Drosophila melanogaster Dmel\CG13220, GEO09659p1

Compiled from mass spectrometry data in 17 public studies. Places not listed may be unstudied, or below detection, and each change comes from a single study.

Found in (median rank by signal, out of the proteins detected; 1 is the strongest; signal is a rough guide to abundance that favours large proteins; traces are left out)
  flight muscle [no. 340 of 2200 (1 study)]
  head [no. 590 of 5300 (3 studies, 270 to 1200)]
  prepupa [no. 710 of 6900 (1 study)]
  whole body [no. 560 of 4300 (2 studies, 470 to 660)]
  larva [no. 770 of 5100 (2 studies, 280 to 1300)]
  midgut [no. 710 of 1900 (2 studies, 700 to 710)]
  male accessory gland [no. 800 of 1600 (1 study)]
  S2R+ cells [no. 1700 of 4200 (1 study)]
  female reproductive tract [no. 1100 of 1700 (1 study)]
  testis [no. 2100 of 5700 (1 study)]

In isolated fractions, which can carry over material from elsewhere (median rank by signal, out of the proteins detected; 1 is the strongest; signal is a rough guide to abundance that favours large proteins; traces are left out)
  Kc167 cells, nucleus [no. 60 of 3600 (1 study)]
  L2-4 cells, final pellet [no. 230 of 3300 (1 study)]
  L2-4 cells, membranes [no. 290 of 3900 (1 study)]
  L2-4 cells, soluble nuclear extract [no. 390 of 3800 (1 study)]
  S2 cells, lipid droplets [no. 640 of 4100 (1 study)]
  L2-4 cells, chromatin [no. 880 of 3400 (1 study)]

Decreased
  dissected guts of adult male Drosophila melanogaster | P. entomophila infection (16 h) vs uninfected | 1.6x (n=5)
  indirect flight muscles of adult Drosophila melanogaster | salm knockdown vs wild type | 5.6x (n=2)
  Drosophila S2R+ cells | Fl(2)d knockdown vs lacZ control knockdown | 1.7x (n=4)
  whole Drosophila melanogaster flies | germ-free vs conventionally reared | 1.7x (n=3)

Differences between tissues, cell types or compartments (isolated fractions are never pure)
  Drosophila melanogaster | jump muscle vs flight muscle | 16x lower (n=2)